## Oryctolagus cuniculus A0A5F9CUG0 (2,4-dienoyl-CoA reductase [(3E)-enoyl-CoA-producing], mitochondrial)

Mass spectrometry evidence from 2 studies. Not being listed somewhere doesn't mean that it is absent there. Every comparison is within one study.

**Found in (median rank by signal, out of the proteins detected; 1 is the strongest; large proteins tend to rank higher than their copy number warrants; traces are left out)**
  heart left ventricle: no. 200 of 4300 (1 study)
  liver (Oryctolagus cuniculus with Rabbit haemorrhagic disease virus): no. 120 of 1200 (1 study)
  liver: no. 120 of 1100 (1 study)